# Leaf proteome of wild-type Arabidopsis after a week of cold in darkness versus warm standard-light controls

Hydroponically grown Col-0 Arabidopsis plants were kept at 5 °C in complete darkness for seven days and compared with plants held at 20 °C under standard light. Both groups were given dexamethasone, the inducer used for the study's transgenic lines. Prolonged darkness deprives leaves of photosynthate, so starvation responses overlap with cold responses in this comparison.

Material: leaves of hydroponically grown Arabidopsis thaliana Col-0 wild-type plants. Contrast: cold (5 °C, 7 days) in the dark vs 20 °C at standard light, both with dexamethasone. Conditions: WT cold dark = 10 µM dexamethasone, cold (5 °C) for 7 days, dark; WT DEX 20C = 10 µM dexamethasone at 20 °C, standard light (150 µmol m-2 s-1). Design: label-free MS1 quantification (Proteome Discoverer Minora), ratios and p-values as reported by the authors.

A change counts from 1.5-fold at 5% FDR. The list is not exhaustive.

Of 1243 proteins tested, 30 were higher and 22 lower in “WT cold dark” than in “WT DEX 20C”.

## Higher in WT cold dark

| symbol | name | factor | q |
| --- | --- | --- | --- |
| At1g56220 | Dormancy-associated protein homolog 3 | 13-fold | 7e-15 |
| BIP3 | Heat shock 70 kDa protein BIP3 | 11-fold | 1e-13 |
| UBP6 | Ubiquitin carboxyl-terminal hydrolase 6 | 6.4-fold | 5e-08 |
| At4g09670 | Uncharacterized oxidoreductase At4g09670 | 6-fold | 2e-07 |
| At1g52740 | Probable histone H2A variant 3 | 4.8-fold | 8e-06 |
| BPA1 | Binding partner of ACD11 1 | 4.7-fold | 1e-05 |
| At2g30695 | peptidylprolyl isomerase | 3.9-fold | 0.0002 |
| PSI2 | Protein PSK SIMULATOR 2 | 3.6-fold | 0.0005 |
| psaB | Photosystem I P700 chlorophyll a apoprotein A2 | 3.5-fold | 0.0007 |
| RH11 | DEAD-box ATP-dependent RNA helicase 11 | 3.3-fold | 0.002 |
| At1g21680 | DPP6 N-terminal domain-like protein | 3.2-fold | 0.002 |
| BGLU18 | Beta-D-glucopyranosyl abscisate beta-glucosidase | 3.2-fold | 0.002 |
| AKR2B | Ankyrin repeat domain-containing protein 2B | 3.2-fold | 0.002 |
| DRMH1 | Dormancy-associated protein homolog 1 | 2.9-fold | 0.006 |
| At3g15450 | Aluminum induced protein with YGL and LRDR motifs | 2.9-fold | 0.007 |
| At1g16790 | At1g16790 | 2.8-fold | 0.009 |
| FER1 | Ferritin-1, chloroplastic | 2.8-fold | 0.01 |
| RD29A | Low-temperature-induced 78 kDa protein | 2.7-fold | 0.01 |
| AT5G62350.1 |  | 2.7-fold | 0.01 |
| UBC8 | Ubiquitin-conjugating enzyme E2 8 | 2.7-fold | 0.02 |
| At3g11400 | Eukaryotic translation initiation factor 3 subunit like protein | 2.7-fold | 0.02 |
| ACLB-1 | ATP-citrate synthase beta chain protein 1 | 2.6-fold | 0.02 |
| RBG5 | Glycine-rich RNA-binding protein 5, mitochondrial | 2.5-fold | 0.03 |
| ALY1 | THO complex subunit 4A | 2.5-fold | 0.04 |
| SKU5 | Monocopper oxidase-like protein SKU5 | 2.4-fold | 0.04 |
| SUR1 | S-alkyl-thiohydroximate lyase SUR1 | 2.4-fold | 0.04 |
| ML3 | MD-2-related lipid-recognition protein 3 | 2.4-fold | 0.04 |
| APP2 | Aminopeptidase P2 | 2.4-fold | 0.04 |
| CPN10-1 | 10 kDa chaperonin 1, chloroplastic | 2.4-fold | 0.04 |
| CRR42 | Protein CHLORORESPIRATORY REDUCTION 42, chloroplastic | 2.4-fold | 0.05 |

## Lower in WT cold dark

| gene name | description | factor | q |
| --- | --- | --- | --- |
| CSD1 | Superoxide dismutase [Cu-Zn] 1 | 9.3-fold | 9e-12 |
| PYR4 | Dihydroorotase, mitochondrial | 5.6-fold | 2e-07 |
| AT3G28290.1 |  | 4.5-fold | 1e-05 |
| FKBP17-2 | Peptidyl-prolyl cis-trans isomerase FKBP17-2, chloroplastic | 4.4-fold | 2e-05 |
| PER31 | Peroxidase 31 | 4.1-fold | 5e-05 |
| EPSIN2 | Clathrin interactor EPSIN 2 | 3.8-fold | 0.0002 |
| DXS | 1-deoxy-D-xylulose-5-phosphate synthase, chloroplastic | 3.7-fold | 0.0002 |
| PIP | Proline iminopeptidase | 3.2-fold | 0.001 |
| UBA1 | Ubiquitin-activating enzyme E1 1 | 3.2-fold | 0.002 |
| AGAL3 | Alpha-galactosidase 3 | 3.1-fold | 0.002 |
| NTRC | NADPH-dependent thioredoxin reductase 3 | 3.1-fold | 0.003 |
| PAP4 | Probable plastid-lipid-associated protein 4, chloroplastic | 3-fold | 0.003 |
| AGT2 | Alanine--glyoxylate aminotransferase 2 homolog 1, mitochondrial | 3-fold | 0.003 |
| STR9 | Rhodanese-like domain-containing protein 9, chloroplastic | 3-fold | 0.004 |
| SAL1 | 3'(2'),5'-bisphosphate nucleotidase 1 | 2.9-fold | 0.004 |
| At1g75040 | Pathogenesis-related protein 5 | 2.9-fold | 0.005 |
| AT5G08570.1 |  | 2.7-fold | 0.01 |
| At5g19140 | (thale cress) hypothetical protein | 2.6-fold | 0.02 |
| CCT2 | T-complex protein 1 subunit beta | 2.4-fold | 0.03 |
| ISPH | 4-hydroxy-3-methylbut-2-enyl diphosphate reductase, chloroplastic | 2.4-fold | 0.03 |
| GAPCP1 | Glyceraldehyde-3-phosphate dehydrogenase GAPCP1, chloroplastic | 2.3-fold | 0.04 |
| At2g14610 | Pathogenesis-related protein 1 | 2.3-fold | 0.05 |

Dormancy-associated proteins (DRM1 homologs), the aluminium-induced protein At3g15450 and other proteins typical of darkness and sugar starvation rise, as does the cold marker RD29A. BGLU18, which frees active ABA from its glucose conjugate, is also higher. Copper/zinc superoxide dismutase 1 shows the strongest decrease.